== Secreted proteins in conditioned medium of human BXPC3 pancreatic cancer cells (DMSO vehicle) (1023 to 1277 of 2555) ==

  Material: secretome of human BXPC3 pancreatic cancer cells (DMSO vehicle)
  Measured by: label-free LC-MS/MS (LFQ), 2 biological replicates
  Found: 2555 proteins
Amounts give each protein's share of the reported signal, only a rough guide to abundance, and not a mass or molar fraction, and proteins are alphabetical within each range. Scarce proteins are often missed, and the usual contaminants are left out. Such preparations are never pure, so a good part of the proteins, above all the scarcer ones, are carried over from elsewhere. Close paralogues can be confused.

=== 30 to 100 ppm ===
gene,protein,known_location
ABCF2,ATP-binding cassette sub-family F member 2,
ABHD11,sn-1-specific diacylglycerol lipase ABHD11,mitochondrion
ABO,Histo-blood group ABO system transferase,Golgi and secreted
ACADM,"Medium-chain specific acyl-CoA dehydrogenase, mitochondrial",mitochondrion
ACBD3,Golgi resident protein GCP60,Golgi and mitochondrion
ACTL6A,Actin-like protein 6A,nucleus
ADI1,Acireductone dioxygenase,cytoplasm and nucleus
ADSS2,Adenylosuccinate synthetase isozyme 2,cytoplasm and mitochondrion
AFAP1L2,Actin filament-associated protein 1-like 2,cytoplasm
AIMP1,Aminoacyl tRNA synthase complex-interacting multifunctional protein 1,nucleus and cytoplasm
AIMP2,Aminoacyl tRNA synthase complex-interacting multifunctional protein 2,cytoplasm and cytosol
AK1,Adenylate kinase isoenzyme 1,cytoplasm
ALDH9A1,4-trimethylaminobutyraldehyde dehydrogenase,cytoplasm and cytosol
AOC1,Diamine oxidase [copper-containing],secreted and extracellular space
AP2A1,AP-2 complex subunit alpha-1,cell membrane and membrane
ARHGEF18,Rho guanine nucleotide exchange factor 18,cytoplasm and cytoskeleton
ARPC5L,Actin-related protein 2/3 complex subunit 5-like protein,cytoplasm and cytoskeleton
ASS1,Argininosuccinate synthase,cytoplasm and cytosol
ATIC,Bifunctional purine biosynthesis protein ATIC,cytoplasm and cytosol
ATL3,Atlastin-3,endoplasmic reticulum
ATP6V1H,V-type proton ATPase subunit H,cytoplasmic vesicle and clathrin-coated vesicle membrane
B4GAT1,"Beta-1,4-glucuronyltransferase 1",Golgi
BCL2L2/PABPN1,Bcl-2-like protein 2,mitochondrion
BOLA2,BolA-like protein 2,cytoplasm and nucleus
BZW1,eIF5-mimic protein 2,
CANX,Calnexin,endoplasmic reticulum and mitochondrion
CASP3,Caspase-3,cytoplasm
CD82,CD82 antigen,cell membrane and cytoplasmic vesicle
CD9,CD9 antigen,cell membrane and membrane
CEL,Bile salt-activated lipase,secreted
CHD4,Chromodomain-helicase-DNA-binding protein 4,nucleus and cytoplasm
CHST14,Carbohydrate sulfotransferase 14,Golgi
CIAPIN1,Anamorsin,cytoplasm and nucleus
CLN5,Bis(monoacylglycero)phosphate synthase CLN5,lysosome and membrane
CMBL,Carboxymethylenebutenolidase homolog,cytoplasm and cytosol
CNN3,Calponin-3,
COL3A1,Collagen alpha-1(III) chain,secreted and extracellular space
COL4A1/COL4A5,Collagen alpha-1(IV) chain,secreted and extracellular space
COL5A1,Collagen alpha-1(V) chain,secreted and extracellular space
COPB2,Coatomer subunit beta',cytoplasm and cytosol
COPS5,COP9 signalosome complex subunit 5,cytoplasm and cytosol
COX5B,"Cytochrome c oxidase subunit 5B, mitochondrial",mitochondrion
COX6B1,Cytochrome c oxidase subunit 6B1,mitochondrion
CPNE1,Copine-1,nucleus and cytoplasm
CSF1,Macrophage colony-stimulating factor 1,cell membrane and secreted
CSPG4,Chondroitin sulfate proteoglycan 4,cell membrane and apical cell membrane
CSRP1,Cysteine and glycine-rich protein 1,nucleus
CSTF2,Cleavage stimulation factor subunit 2,nucleus
CYRIB,CYFIP-related Rac1 interactor B,membrane and mitochondrion
DARS1,"Aspartate--tRNA ligase, cytoplasmic",cytoplasm and cytosol
DAZAP1,DAZ-associated protein 1,cytoplasm and nucleus
DBN1,Drebrin,cytoplasm and cell projection
DCTN1,Dynactin subunit 1,cytoplasm and cytoskeleton
DDB2,DNA damage-binding protein 2,nucleus and chromosome
DDX3X,ATP-dependent RNA helicase DDX3X,
DDX46,Probable ATP-dependent RNA helicase DDX46,nucleus and cajal body
DENR,Density-regulated protein,cytoplasm
DLL1,Delta-like protein 1,apical cell membrane and cell junction
DMBT1,Scavenger receptor cysteine-rich domain-containing protein DMBT1,secreted
DNAJA2,DnaJ homolog subfamily A member 2,membrane
DNAJC3,DnaJ homolog subfamily C member 3,endoplasmic reticulum
DNAJC9,DnaJ homolog subfamily C member 9,nucleus and cytoplasm
DNPH1,5-hydroxymethyl-dUMP N-hydrolase,cytoplasm and nucleus
DSG3,Desmoglein-3,cell membrane and cell junction
EEF1E1,Eukaryotic translation elongation factor 1 epsilon-1,cytoplasm and cytosol
EFTUD2,116 kDa U5 small nuclear ribonucleoprotein component,nucleus
EHD4,EH domain-containing protein 4,early endosome membrane and recycling endosome membrane
EIF1/EIF1B,Eukaryotic translation initiation factor 1,cytoplasm
EIF2A,Eukaryotic translation initiation factor 2A,
EIF3E,Eukaryotic translation initiation factor 3 subunit E,cytoplasm and nucleus
EIF3K,Eukaryotic translation initiation factor 3 subunit K,nucleus and cytoplasm
EIF4E,Eukaryotic translation initiation factor 4E,cytoplasm and p-body
EML4,Echinoderm microtubule-associated protein-like 4,cytoplasm and cytoskeleton
EPHA1,Ephrin type-A receptor 1,cell membrane
EPHB4,Ephrin type-B receptor 4,cell membrane
EPS15,Epidermal growth factor receptor substrate 15,cytoplasm and cell membrane
EPS15L1,Epidermal growth factor receptor substrate 15-like 1,cell membrane and nucleus
ERC1,ELKS/Rab6-interacting/CAST family member 1,cytoplasm and cytoskeleton
EXT2,Exostosin-2,Golgi and endoplasmic reticulum
EXTL2,Exostosin-like 2,endoplasmic reticulum and secreted
FAM20B,Glycosaminoglycan xylosylkinase,Golgi
FAM50A,Protein FAM50A,nucleus
FDPS,Farnesyl pyrophosphate synthase,cytoplasm
FHL3,Four and a half LIM domains protein 3,nucleus and cytoplasm
FKBP2,Peptidyl-prolyl cis-trans isomerase FKBP2,endoplasmic reticulum
FLRT3,Leucine-rich repeat transmembrane protein FLRT3,cell membrane and presynaptic cell membrane
FMR1,Fragile X messenger ribonucleoprotein 1,cytoplasm and cytoplasmic ribonucleoprotein granule
FSTL3,Follistatin-related protein 3,secreted and nucleus
FUBP3,Far upstream element-binding protein 3,nucleus
FUS,RNA-binding protein FUS,nucleus
GALE,UDP-glucose 4-epimerase,
GBE1,"1,4-alpha-glucan-branching enzyme",
GDA,Guanine deaminase,
GMPR2,GMP reductase 2,
GOLGB1,Golgin subfamily B member 1,Golgi
GPC3,Glypican-3,cell membrane
H1-0,Histone H1.0,nucleus and chromosome
HARS1,"Histidine--tRNA ligase, cytoplasmic",cytoplasm
HMBS,Porphobilinogen deaminase,cytoplasm and cytosol
HMGCS1,"Hydroxymethylglutaryl-CoA synthase, cytoplasmic",cytoplasm
HMOX2,Heme oxygenase 2,microsome membrane and endoplasmic reticulum
HNRNPAB,Heterogeneous nuclear ribonucleoprotein A/B,nucleus and cytoplasm
HNRNPR,Heterogeneous nuclear ribonucleoprotein R,nucleus and microsome
HSPA4L,Heat shock 70 kDa protein 4L,cytoplasm and nucleus
ICAM1,Intercellular adhesion molecule 1,membrane
IFI16,Gamma-interferon-inducible protein 16,nucleus and cytoplasm
IFI30,Gamma-interferon-inducible lysosomal thiol reductase,secreted and lysosome
IFIT3,Interferon-induced protein with tetratricopeptide repeats 3,cytoplasm and mitochondrion
IFT25,Intraflagellar transport protein 25 homolog,cell projection and cilium
IGF2R,Cation-independent mannose-6-phosphate receptor,Golgi and endosome membrane
IRGQ,Immunity-related GTPase family Q protein,lysosome and cytoplasmic vesicle
ITGA2,Integrin alpha-2,membrane
ITGA3,Integrin alpha-3,cell membrane and cell projection
ITGA6,Integrin alpha-6,cell membrane
IVL,Involucrin,cytoplasm
JPT1,Jupiter microtubule associated homolog 1,nucleus and cytoplasm
KIF23,Kinesin-like protein KIF23,nucleus and cytoplasm
KLK13,Kallikrein-13,secreted
LAMTOR3,Ragulator complex protein LAMTOR3,late endosome membrane
LRRC59,Leucine-rich repeat-containing protein 59,microsome membrane and endoplasmic reticulum
LRRFIP2,Leucine-rich repeat flightless-interacting protein 2,
LSM3,U6 snRNA-associated Sm-like protein LSm3,nucleus
LUZP1,Leucine zipper protein 1,cytoplasm and cytoskeleton
LYPLA2,Acyl-protein thioesterase 2,cytoplasm
MAN2A1,Alpha-mannosidase 2,Golgi
MAT2B,Methionine adenosyltransferase 2 subunit beta,
MCM2,DNA replication licensing factor MCM2,nucleus and chromosome
MESD,LRP chaperone MESD,endoplasmic reticulum
MKI67,Proliferation marker protein Ki-67,chromosome and nucleus
MNS1,Meiosis-specific nuclear structural protein 1,nucleus and cytoplasm
MUC1,Mucin-1,apical cell membrane and secreted
MYOF,Myoferlin,cell membrane and nucleus
NAGK,N-acetyl-D-glucosamine kinase,
NAGLU,Alpha-N-acetylglucosaminidase,lysosome
NANS,N-acetylneuraminate-9-phosphate synthase,
NEDD4L,E3 ubiquitin-protein ligase NEDD4-like,cytoplasm and Golgi
NENF,Neudesin,secreted and extracellular space
NEO1,Neogenin,cell membrane
NHERF2,Na(+)/H(+) exchange regulatory cofactor NHE-RF2,endomembrane system and nucleus
NMI,N-myc-interactor,cytoplasm and nucleus
NOLC1,Nucleolar and coiled-body phosphoprotein 1,nucleus and nucleolus
NOSIP,Nitric oxide synthase-interacting protein,cytoplasm and nucleus
NT5C,"5'(3')-deoxyribonucleotidase, cytosolic type",cytoplasm
NTN4,Netrin-4,secreted and extracellular space
NUDCD1,NudC domain-containing protein 1,cytoplasm and nucleus
NUDT4,Diphosphoinositol polyphosphate phosphohydrolase 2,cytoplasm
NUP37,Nucleoporin Nup37,chromosome and centromere
NUP62,Nuclear pore glycoprotein p62,nucleus and nuclear pore complex
NXN,Nucleoredoxin,cytoplasm and cytosol
OAT,"Ornithine aminotransferase, mitochondrial",mitochondrion
OPA1,"Dynamin-like GTPase OPA1, mitochondrial",mitochondrion
OSMR,Oncostatin-M-specific receptor subunit beta,membrane
OXCT1,"Succinyl-CoA:3-ketoacid coenzyme A transferase 1, mitochondrial",mitochondrion
PADI3,Protein-arginine deiminase type-3,cytoplasm
PALLD,Palladin,cytoplasm and cytoskeleton
PCM1,Pericentriolar material 1 protein,cytoplasm and cytoskeleton
PCNP,PEST proteolytic signal-containing nuclear protein,nucleus
PDAP1,28 kDa heat- and acid-stable phosphoprotein,
PDGFA,Platelet-derived growth factor subunit A,secreted
PDLIM7,PDZ and LIM domain protein 7,cytoplasm and cytoskeleton
PHGDH,D-3-phosphoglycerate dehydrogenase,
PIR,Pirin,nucleus and cytoplasm
PITPNB,Phosphatidylinositol transfer protein beta isoform,Golgi and endoplasmic reticulum
PLCB3,"1-phosphatidylinositol 4,5-bisphosphate phosphodiesterase beta-3",cytoplasm and membrane
PLXNA1,Plexin-A1,cell membrane
PODXL2,Podocalyxin-like protein 2,membrane
PPIE,Peptidyl-prolyl cis-trans isomerase E,nucleus
PPIL1,Peptidyl-prolyl cis-trans isomerase-like 1,nucleus
PPP1R2/PPP1R2B,Protein phosphatase inhibitor 2,
PPP2CA/PPP2CB,Serine/threonine-protein phosphatase 2A catalytic subunit alpha isoform,cytoplasm and nucleus
PPP2R2A,Serine/threonine-protein phosphatase 2A 55 kDa regulatory subunit B alpha isoform,
PPP5C,Serine/threonine-protein phosphatase 5,nucleus and cytoplasm
PPP6C,Serine/threonine-protein phosphatase 6 catalytic subunit,mitochondrion and cytoplasm
PRRC2C,Protein PRRC2C,cytoplasm and stress granule
PSMB2,Proteasome subunit beta type-2,cytoplasm and nucleus
PSMB3,Proteasome subunit beta type-3,cytoplasm and nucleus
PSMB9,Proteasome subunit beta type-9,cytoplasm and nucleus
PSMC1,26S proteasome regulatory subunit 4,cytoplasm and nucleus
PSMC6,26S proteasome regulatory subunit 10B,cytoplasm and nucleus
PSMD14,26S proteasome non-ATPase regulatory subunit 14,
PSMD4,26S proteasome non-ATPase regulatory subunit 4,
PSMD6,26S proteasome non-ATPase regulatory subunit 6,
PTGR1,Prostaglandin reductase 1,cytoplasm
PTHLH,Parathyroid hormone-related protein,secreted and cytoplasm
PTPRS,Receptor-type tyrosine-protein phosphatase S,cell membrane and cell projection
PURA,Transcriptional activator protein Pur-alpha,nucleus
PXN,Paxillin,cytoplasm and cytoskeleton
QNG1,Queuosine 5'-phosphate N-glycosylase/hydrolase,
RANBP2,E3 SUMO-protein ligase RanBP2,nucleus and nuclear pore complex
RAP1B,Ras-related protein Rap-1b,cell membrane and cytoplasm
RCC2,Protein RCC2,nucleus and nucleolus
RCN2,Reticulocalbin-2,endoplasmic reticulum
RHOA,Transforming protein RhoA,cell membrane and cytoplasm
RMDN3,Regulator of microtubule dynamics protein 3,mitochondrion and cytoplasm
RNF213,E3 ubiquitin-protein ligase RNF213,cytoplasm and cytosol
RPL11,Large ribosomal subunit protein uL5,nucleus and nucleolus
RPL27,Large ribosomal subunit protein eL27,cytoplasm and cytosol
RPL6,Large ribosomal subunit protein eL6,cytoplasm and cytosol
RPS16,Small ribosomal subunit protein uS9,cytoplasm and nucleus
RPS28,Small ribosomal subunit protein eS28,cytoplasm and cytosol
RPS4X/RPS4Y2,"Small ribosomal subunit protein eS4, X isoform",cytoplasm and nucleus
RPS7,Small ribosomal subunit protein eS7,cytoplasm and cytoskeleton
RRAS,Ras-related protein R-Ras,cell membrane
RSF1,Remodeling and spacing factor 1,nucleus
RSU1,Ras suppressor protein 1,
S100A14,Protein S100-A14,cytoplasm
SARNP,SAP domain-containing ribonucleoprotein,nucleus
SBDS,Ribosome maturation protein SBDS,cytoplasm and nucleus
SCEL,Sciellin,cytoplasm and membrane
SDF2,Stromal cell-derived factor 2,secreted
SEC22B,Vesicle-trafficking protein SEC22b,endoplasmic reticulum and Golgi
SEC23IP,SEC23-interacting protein,cytoplasmic vesicle and copii-coated vesicle membrane
SEPTIN7,Septin-7,cytoplasm and chromosome
SEZ6L2,Seizure 6-like protein 2,cell membrane and endoplasmic reticulum
SF3B3,Splicing factor 3B subunit 3,nucleus
SH3GL1,Endophilin-A2,cytoplasm and early endosome membrane
SIAE,Sialate O-acetylesterase,lysosome and cytoplasm
SLIRP,"SRA stem-loop-interacting RNA-binding protein, mitochondrial",mitochondrion and nucleus
SMARCC2,SWI/SNF complex subunit SMARCC2,nucleus
SMC1A,Structural maintenance of chromosomes protein 1A,nucleus and chromosome
SNRNP200,U5 small nuclear ribonucleoprotein 200 kDa helicase,nucleus
SNX5,Sorting nexin-5,endosome and early endosome
SNX6,Sorting nexin-6,early endosome and early endosome membrane
SPINK5,Serine protease inhibitor Kazal-type 5,secreted
STAU1,Double-stranded RNA-binding protein Staufen homolog 1,cytoplasm and rough endoplasmic reticulum
STUB1,E3 ubiquitin-protein ligase CHIP,cytoplasm and nucleus
STX3,Syntaxin-3,apical cell membrane and nucleus
SUCLG1,"Succinate--CoA ligase [ADP/GDP-forming] subunit alpha, mitochondrial",mitochondrion
SWAP70,Switch-associated protein 70,cytoplasm and cell membrane
TATDN1,Deoxyribonuclease TATDN1,nucleus
TCERG1,Transcription elongation regulator 1,nucleus
TERF2IP,Telomeric repeat-binding factor 2-interacting protein 1,nucleus and cytoplasm
TGFB2,Transforming growth factor beta-2 proprotein,secreted and extracellular space
TOM1L2,TOM1-like protein 2,
TRIOBP,TRIO and F-actin-binding protein,nucleus and cytoplasm
TSTD1,Thiosulfate:glutathione sulfurtransferase,cytoplasm and perinuclear region
TTC1,Tetratricopeptide repeat protein 1,
TWF2,Twinfilin-2,cytoplasm and cytoskeleton
TWSG1,Twisted gastrulation protein homolog 1,secreted
UBE2I,SUMO-conjugating enzyme UBC9,nucleus and cytoplasm
UBE2M,NEDD8-conjugating enzyme Ubc12,
UBXN1,UBX domain-containing protein 1,cytoplasm
UGGT1,UDP-glucose:glycoprotein glucosyltransferase 1,endoplasmic reticulum
USP15,Ubiquitin carboxyl-terminal hydrolase 15,cytoplasm and nucleus
USP7,Ubiquitin carboxyl-terminal hydrolase 7,nucleus and cytoplasm
VBP1,Prefoldin subunit 3,cytoplasm and nucleus
VPS26A,Vacuolar protein sorting-associated protein 26A,cytoplasm and endosome membrane
VPS29,Vacuolar protein sorting-associated protein 29,cytoplasm and membrane
VSIG2,V-set and immunoglobulin domain-containing protein 2,membrane
XPNPEP1,Xaa-Pro aminopeptidase 1,cytoplasm and cytosol
XRN2,5'-3' exoribonuclease 2,nucleus and nucleolus
ZC3H18,Zinc finger CCCH domain-containing protein 18,nucleus
ZNF207,BUB3-interacting and GLEBS motif-containing protein ZNF207,nucleus and chromosome
ZPR1,Zinc finger protein ZPR1,nucleus and nucleolus
ZRANB2,Zinc finger Ran-binding domain-containing protein 2,nucleus